TATA-binding protein-associated factor 172 (BTAF1), Homo sapiens (entries 1 to 273 of 546)

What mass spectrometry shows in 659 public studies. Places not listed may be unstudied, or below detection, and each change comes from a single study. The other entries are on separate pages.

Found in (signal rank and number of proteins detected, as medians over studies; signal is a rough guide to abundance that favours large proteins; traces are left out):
  OPM-2 cells	#370 of 8100 (1 study)
  LP-1 cells	#420 of 8100 (1 study)
  D283 Med cells	#630 of 9600 (1 study)
  TEX cells	#590 of 6800 (1 study)
  GSC456 glioblastoma stem cells	#710 of 7000 (1 study)
  NCI-H929 cells	#800 of 8500 (1 study)
  LM2 cells	#760 of 7400 (1 study)
  MDA-MB-231-LM2 cells	#680 of 5600 (1 study)
  K029A cells	#800 of 6600 (1 study)
  RC-K8 cells	#930 of 7800 (1 study)
  trophectoderm-like cells	#1100 of 8600 (1 study)
  giant cell tumor of bone cells	#990 of 7000 (1 study)
  embryoid bodies	#1000 of 7200 (1 study)
  iPSC-derived neural cells	#1100 of 8300 (1 study)
  cultured breast cell line	#1000 of 6900 (1 study)
  MEL202 R625G-DEG cells	#1200 of 7900 (1 study)
  JJN-3 cells	#1200 of 8400 (1 study)
  iPSC-derived neuronal cells	#1200 of 7600 (1 study)
  mesangial cells	#1100 of 6800 (1 study)
  THP-1 macrophages (Homo sapiens with Vaccinia virus)	#1200 of 7200 (1 study)
  SK-BR-3 cells	#1000 of 5600 (1 study)
  LS180 cells	#1500 of 11000 (1 study)
  fibroblasts (Homo sapiens with Human betaherpesvirus 5)	#1200 of 6900 (1 study)
  B cells	#1100 of 4900 (2 studies, 600 to 1500)
  KBM-7 cells	#1400 of 7500 (1 study)
  1BR3-hTERT cells	#1400 of 7400 (1 study)
  bone marrow mesenchymal stem cells	#1400 of 7100 (1 study)
  OVCAR-8 cells	#1300 of 6300 (2 studies, 1100 to 1500)
  osteosarcoma cells	#1400 of 7100 (1 study)
  MCF7 and T47D cells	#1500 of 7400 (1 study)
  SNU-C5 cells (Homo sapiens with Escherichia coli)	#1700 of 9100 (1 study)
  PSN1 cells	#1700 of 8900 (1 study)
  JeKo-1 cells	#1300 of 5500 (1 study)
  GP2d cells	#1400 of 6200 (1 study)
  MOLT-4 cells	#1300 of 5600 (2 studies, 1300 to 1400)
  HFFF-TERT fibroblasts (Homo sapiens with human cytomegalovirus)	#1400 of 5800 (1 study)
  cervical squamous cell carcinoma cells	#1500 of 6300 (1 study)
  fibroblasts (Homo sapiens with human cytomegalovirus)	#1500 of 6600 (1 study)
  mesenchymal stem cells	#1600 of 6900 (2 studies, 1300 to 1900)
  SNU-C5 cells	#1700 of 8000 (1 study)
  Kasumi-1 cells	#1300 of 4500 (3 studies, 1100 to 1900)
  NALM-6 cells	#1800 of 8100 (1 study)
  Caco-2 cells	#1600 of 6800 (3 studies, 1100 to 3500)
  HFFF2 cells (Homo sapiens with Human betaherpesvirus 5)	#1600 of 6800 (1 study)
  stem cell-derived cerebral organoids	#1500 of 5600 (1 study)
  UM-UC-3 cells	#1300 of 4100 (2 studies, 1200 to 1400)
  1321N1 cells	#2100 of 11000 (1 study)
  COR-L24 cells	#1900 of 8500 (1 study)
  brain organoids (Homo sapiens with Oropouche virus)	#1500 of 5200 (1 study)
  SCaBER cells	#1500 of 5400 (1 study)
  TIG-3 cells	#1700 of 6700 (1 study)
  hTERT RPE-1 cells	#1800 of 7100 (3 studies, 1000 to 3200)
  Flp-In 293 cells	#1900 of 7700 (1 study)
  dermal microvascular endothelial cells	#1700 of 6700 (2 studies, 1700 to 1800)
  monocyte-derived mature dendritic cells (Homo sapiens with Human alphaherpesvirus 2)	#1300 of 3900 (1 study)
  patient-derived tumoroids	#1800 of 6600 (1 study)
  ARPE-19 cells	#2000 of 8300 (1 study)
  ES-2 cells	#1500 of 4800 (1 study)
  THP-1 cells (Homo sapiens with Semliki Forest virus)	#1500 of 4900 (1 study)
  A549 cells (Homo sapiens with Influenza B virus)	#1600 of 5300 (1 study)
  LNCaP cells	#1700 of 6100 (6 studies, 1100 to 2000)
  DU145 cells	#1800 of 6200 (2 studies, 1500 to 2100)
  OCI-AML2 cells	#1600 of 5200 (2 studies)
  A549 cells (Homo sapiens with Simian adenovirus Y25 with Severe acute respiratory syndrome coronavirus 2)	#1800 of 6400 (1 study)
  MelJuSo cells	#1800 of 6700 (1 study)
  renal proximal tubular epithelial cells	#2000 of 7500 (1 study)
  renal proximal tubular epithelial cells (Homo sapiens with BK polyomavirus)	#2000 of 7500 (1 study)
  NB1 cells	#2100 of 8300 (2 studies, 900 to 3300)
  neural stem cells	#2100 of 8400 (2 studies, 1900 to 2300)
  Flp-In T-REx 293 cells	#2100 of 8300 (1 study)
  MDA-MB-468 cells	#1800 of 6200 (4 studies, 730 to 2200)
  Ramos cells	#1900 of 6600 (3 studies, 620 to 2600)
  foreskin fibroblasts	#2000 of 7200 (1 study)
  EOL-1 cells	#1800 of 5900 (1 study)
  cancer cell lines	#2000 of 6900 (2 studies, 1400 to 2600)
  NCI-H1568 cells	#2000 of 7200 (1 study)
  glioma stem cells	#2000 of 7000 (3 studies, 1100 to 2400)
  osteoblasts	#2000 of 7100 (1 study)
  SK-MEL-28 cells	#2500 of 11000 (1 study)
  low-grade serous ovarian cancer cells	#1400 of 3400 (1 study)
  NCI-H1975 cells	#2200 of 7900 (1 study)
  SK-MEL-147 cells	#2200 of 8000 (1 study)
  lentoid bodies	#2300 of 8700 (1 study)
  RKO cells	#1900 of 5900 (7 studies, 720 to 2200)
  skeletal muscle fibers	#1400 of 3200 (1 study)
  HPAC cells	#1900 of 6100 (1 study)
  HEK293 Flp-In cells	#2300 of 8400 (1 study)
  OCI-AML5 cells	#1900 of 5900 (1 study)
  HFFF2 cells	#2100 of 6700 (1 study)
  kidney tubular epithelial cells	#2500 of 9200 (1 study)
  MAST109 cells	#2400 of 8700 (1 study)
  cultured cancer cells	#2400 of 8300 (1 study)
  Mast97 cells	#2400 of 8700 (1 study)
  BT-474 cells	#2000 of 5800 (4 studies, 1100 to 3600)
  22Rv1 cells	#2000 of 6000 (5 studies, 1700 to 2600)
  HFFF-TERT fibroblasts (Homo sapiens with Human betaherpesvirus 5)	#2200 of 7000 (2 studies, 1900 to 2500)
  HT-1080 cells	#2400 of 8500 (2 studies, 2100 to 2700)
  NB4 cells	#2000 of 6000 (1 study)
  HEK293 cells	#2200 of 6800 (37 studies, middle half 1800 to 2800)
  OECM-1 cells	#2100 of 6700 (1 study)
  HL-60 cells	#2000 of 5500 (4 studies, 1400 to 2200)
  SD-1 cells	#2000 of 5700 (1 study)
  QBI-293 cells	#2200 of 7000 (1 study)
  embryonic stem cells	#2300 of 7200 (5 studies, 1200 to 4200)
  H441 cells	#2300 of 7700 (2 studies, 1500 to 3200)
  iPSC-derived cardiac cells	#2200 of 6800 (1 study)
  HaCaT cells (Homo sapiens with Human alphaherpesvirus 1)	#2000 of 5800 (1 study)
  SNU-423 cells	#2200 of 6600 (1 study)
  medulloblastoma tumor	#2500 of 8300 (1 study)
  AGS cells	#2000 of 5300 (3 studies, 1900 to 3300)
  OCI-AML3 cells	#2000 of 5200 (2 studies, 1900 to 2000)
  A549-hACE2 cells	#2200 of 6700 (1 study)
  T24 cells	#2400 of 7700 (2 studies, 850 to 4000)
  Mono-Mac-6 cells	#2100 of 6000 (1 study)
  NCI-H660 cells	#2700 of 9500 (1 study)
  UPMM3 cells	#1600 of 3200 (1 study)
  fibroblasts (Homo sapiens with Murine respirovirus)	#2400 of 7300 (1 study)
  glioblastoma stem cells	#1600 of 3400 (1 study)
  DLD-1 cells	#2400 of 7800 (4 studies, 1100 to 4200)
  SU.86.86 cells	#2500 of 7900 (1 study)
  OCI-Ly1 cells	#2500 of 7900 (1 study)
  T-ALL cells	#2400 of 7500 (1 study)
  urothelial cells	#2400 of 7500 (1 study)
  urothelial cells (Homo sapiens with BK polyomavirus)	#2400 of 7500 (1 study)
  LNCaP AI cells	#2300 of 6700 (1 study)
  THP-1 cells	#2100 of 5500 (14 studies, middle half 1700 to 2700)
  SK-N-BE(2) cells (Homo sapiens with Human alphaherpesvirus 3)	#2100 of 5600 (1 study)
  induced pluripotent stem cells	#2500 of 7800 (13 studies, middle half 2000 to 2900)
  LS1034 cells	#2500 of 7900 (1 study)
  MM6 cells	#2200 of 5900 (1 study)
  A549-hACE2 cells (Homo sapiens with Severe acute respiratory syndrome coronavirus 2)	#2300 of 6700 (1 study)
  induced neurons	#2500 of 7600 (3 studies, 2100 to 2600)
  AML blasts	#2200 of 5800 (2 studies, 800 to 3500)
  CD34+ hematopoietic stem/progenitor cells	#2400 of 7000 (1 study)
  Ewing sarcoma xenograft tumors (Homo sapiens with Mus musculus)	#2100 of 5600 (1 study)
  A549 cells (Homo sapiens with Human adenovirus C serotype 5)	#2100 of 5600 (1 study)
  ovarian clear cell carcinoma cells	#2200 of 6100 (1 study)
  MV4-11 cells	#2400 of 7000 (4 studies, 1800 to 3600)
  UPMD2 cells	#1600 of 3200 (1 study)
  A673 cells	#2200 of 5900 (2 studies, 1600 to 2800)
  A-498 cells	#2500 of 7400 (1 study)
  Hep3B2.1-7 cells	#2300 of 6600 (1 study)
  Panc 10.05 cells	#2100 of 5500 (1 study)
  SET-2 cells	#2200 of 5900 (1 study)
  A549 cells (Homo sapiens with Influenza A virus)	#2400 of 7100 (4 studies, 1400 to 3700)
  fibroblasts	#2500 of 7300 (3 studies, 1900 to 3800)
  naive pluripotent stem cells	#1900 of 4300 (1 study)
  HCT116 cells	#2300 of 6000 (24 studies, middle half 1700 to 2600)
  CHME3 cells	#1800 of 3800 (1 study)
  mature monocyte-derived dendritic cells	#1800 of 3800 (1 study)
  KCNR cells	#2800 of 8700 (1 study)
  HD-MB03 cells	#2000 of 4300 (2 studies, 1200 to 2700)
  SUM159PT cells	#2300 of 6000 (4 studies, 860 to 2600)
  LUHMES cells	#2000 of 4700 (2 studies, 1900 to 2200)
  MDA-MB-231 cells	#2200 of 5700 (23 studies, middle half 1900 to 2900)
  SIG-M5 cells	#2300 of 5800 (1 study)
  differentiated neural progenitor cells	#2300 of 5900 (1 study)
  WaGa cells (Homo sapiens with Merkel cell polyomavirus)	#1900 of 4200 (1 study)
  A549-ACE2 cells (Homo sapiens with Severe acute respiratory syndrome coronavirus 2)	#2300 of 5700 (3 studies, 2200 to 3600)
  UT-7 cells	#2300 of 5900 (1 study)
  TT cells	#2700 of 8100 (1 study)
  hESC-derived organoids	#2600 of 7200 (1 study)
  T-REx-293 cells	#2600 of 7100 (2 studies, 1900 to 3200)
  glioblastoma cells	#2800 of 8700 (2 studies, 1600 to 4100)
  Jurkat cells	#2500 of 6500 (13 studies, middle half 2000 to 3200)
  OCI cells	#1600 of 2900 (1 study)
  PLB-985 cells	#2300 of 5900 (1 study)
  A549-ACE2 cells	#2300 of 5700 (3 studies, 2200 to 3700)
  HEK293A cells	#2000 of 4400 (1 study)
  SCC13 cells	#2000 of 4400 (1 study)
  Huh7 cells (Homo sapiens with MERS coronavirus)	#2600 of 6900 (1 study)
  Ishikawa cells	#2500 of 6800 (1 study)
  92-1 cells	#1700 of 2900 (1 study)
  A375 cells	#2400 of 6000 (12 studies, middle half 1700 to 3000)
  NIH:OVCAR-3 cells	#2200 of 4900 (1 study)
  KYSE-270 cells	#2800 of 8300 (1 study)
  A2780 cells	#2700 of 7300 (3 studies, 1600 to 3500)
  UPMM2 cells	#1700 of 3000 (1 study)
  U2OS cells	#2500 of 6700 (12 studies, middle half 2300 to 3300)
  RS4;11 cells	#2400 of 5800 (1 study)
  DKFZ-BT66 cells	#2400 of 5700 (1 study)
  prostate tumor orthograft (Homo sapiens with Mus musculus)	#1600 of 2700 (1 study)
  IGROV1 cells	#2300 of 5200 (1 study)
  MRC-5 cells (Homo sapiens with Simian adenovirus Y25 with Severe acute respiratory syndrome coronavirus 2)	#2400 of 5900 (1 study)
  HaCaT cells	#2600 of 7100 (4 studies, 2000 to 4100)
  iPS cells	#1900 of 3800 (4 studies, 1700 to 3800)
  BT-549 cells	#2600 of 7000 (3 studies, 1700 to 3800)
  iPSC-derived macrophages	#3000 of 9100 (1 study)
  midbrain organoids	#2500 of 6300 (1 study)
  iPSC-derived astrocytes (Homo sapiens with JC polyomavirus)	#2800 of 7600 (1 study)
  iPSC-derived microglia	#2600 of 6700 (2 studies, 1700 to 3500)
  MOLM-13 cells	#2200 of 4800 (4 studies, 1300 to 3100)
  ML-2 cells	#2400 of 5800 (1 study)
  bone marrow plasma cells	#2200 of 4900 (2 studies, 1900 to 2500)
  BLM cells	#2800 of 7700 (1 study)
  AsPC-1 cells	#2400 of 5300 (2 studies, 2100 to 2600)
  bladder cancer cell lines	#2300 of 4900 (1 study)
  prostate cancer cells	#3200 of 9600 (1 study)
  PeTa cells	#2000 of 3700 (1 study)
  testis	#2500 of 5700 (1 study)
  SKM-1 cells	#2500 of 6000 (1 study)
  lung	#3100 of 8800 (3 studies, 1000 to 3500)
  U251 cells	#2700 of 6600 (2 studies, 2100 to 3300)
  MFM223 and MDA-MB-231 cells	#2700 of 6900 (1 study)
  PL-21 cells	#2500 of 5700 (1 study)
  HEK293T cells	#2600 of 6300 (30 studies, middle half 1800 to 3100)
  peripheral blood mononuclear cells	#2600 of 5900 (3 studies, 2100 to 3200)
  AC16 cells (Homo sapiens with Severe acute respiratory syndrome coronavirus 2)	#2200 of 4400 (1 study)
  pancreatic cancer cells	#2800 of 7000 (2 studies, 2000 to 3500)
  low-density neutrophils	#1800 of 3100 (1 study)
  293T cells (Homo sapiens with Severe acute respiratory syndrome coronavirus 2)	#2900 of 7600 (1 study)
  HEL92.1.7 cells	#2600 of 5800 (1 study)
  KG-1a cells	#2600 of 6000 (1 study)
  U-937 cells	#2700 of 6400 (3 studies, 1100 to 2900)
  SaOS-2 cells	#2500 of 5400 (2 studies, 2400 to 2500)
  293T cells	#2900 of 7600 (1 study)
  OVSAHO cells	#2400 of 5000 (1 study)
  lymphoma cell lines	#3200 of 9100 (1 study)
  T47D cells	#2600 of 5700 (4 studies, 730 to 3600)
  MRC-5 cells	#2300 of 4700 (2 studies, 2100 to 2600)
  neural progenitor cells	#2900 of 7300 (3 studies, 2700 to 3600)
  HFFF-TERT fibroblasts	#2800 of 6900 (2 studies, 2600 to 3100)
  451Lu cells	#2200 of 4000 (1 study)
  SU-DIPGXIII cells	#1700 of 2600 (1 study)
  SW480 cells	#3000 of 7400 (6 studies, 2200 to 4400)
  ME-1 cells	#2600 of 5800 (1 study)
  HFFF-TERT fibroblasts (Homo sapiens with Vaccinia virus)	#2900 of 6900 (2 studies, 2700 to 3100)
  VL-17A cells	#2700 of 6100 (1 study)
  medulloblastoma	#3000 of 7700 (2 studies, 2400 to 3700)
  SH-SY5Y cells	#3000 of 7500 (11 studies, middle half 2300 to 3500)
  KG-1 cells	#2700 of 6000 (1 study)
  A549 cells	#2900 of 6900 (21 studies, middle half 2700 to 3700)
  H9 embryonic stem cells	#2400 of 4600 (1 study)
  cancer-associated fibroblasts	#2900 of 6700 (2 studies, 2700 to 3000)
  melanoma	#3000 of 7400 (2 studies, 1700 to 4300)
  CHLA-266 cells	#1800 of 2700 (1 study)
  Huh7 cells (Homo sapiens with Severe acute respiratory syndrome coronavirus 2)	#3100 of 7600 (1 study)
  CaOV3 cells	#2500 of 5000 (1 study)
  H1299 cells	#3000 of 7500 (2 studies, 1600 to 4400)
  HCCLM3 cells	#2700 of 5800 (1 study)
  MD55A3 cells	#3100 of 7700 (1 study)
  GAMG cells	#3000 of 7000 (2 studies, 2900 to 3100)
  Huh7 cells	#3100 of 7400 (9 studies, middle half 2900 to 3600)
  cerebral organoids	#3100 of 7200 (4 studies, 2700 to 4100)
  iPSC-derived retinal pigment epithelium	#3200 of 7600 (1 study)
  2-cell embryo	#2900 of 6100 (1 study)
  A431 cells	#3300 of 8000 (2 studies, 2400 to 4100)
  MCF-7 cells	#3100 of 7000 (14 studies, middle half 2200 to 3500)
  placenta barrier model	#3100 of 7000 (1 study)
  activated CD4+ T cells	#2200 of 3400 (1 study)
  U-87 MG cells	#3300 of 7900 (2 studies)
  SW1990 cells	#3100 of 7000 (1 study)
  T2 cells	#2600 of 4700 (1 study)
  SK-N-BE(2) cells	#3000 of 6600 (2 studies, 2400 to 3600)
  tumor	#3000 of 6200 (1 study)
  RD cells	#3300 of 7700 (2 studies, 3200 to 3400)
  Huh1 cells	#2900 of 5900 (2 studies, 1300 to 4500)
  WM239A cells	#3200 of 7200 (1 study)
  Hs 578T cells	#2900 of 5600 (2 studies, 2200 to 3500)
  Huh7 cells (Homo sapiens with SARS coronavirus)	#3100 of 6500 (1 study)
  MEG-01 cells	#3300 of 7300 (2 studies, 2900 to 3700)
  OE33 cells	#2800 of 5500 (1 study)
  white matter	#3200 of 6900 (1 study)
  mammary xenograft tumor (Homo sapiens with Mus musculus)	#3500 of 8100 (1 study)
  induced regulatory T cells	#2300 of 3500 (1 study)
  RPE1 cells	#2800 of 5100 (2 studies, 2600 to 2900)
  AC16 cells	#3100 of 6500 (2 studies, 2400 to 3800)
  Merkel cell carcinoma xenograft tumor (Homo sapiens with Mus musculus)	#4000 of 11000 (1 study)
  RERF-LC-KJ cells	#2200 of 3300 (1 study)
  colon cancer cells	#3100 of 6100 (1 study)
  prostate cancer organoids	#3300 of 7100 (1 study)
  RCC4 cells	#3100 of 6300 (1 study)
  DKFZ-BT40 cells	#2900 of 5600 (1 study)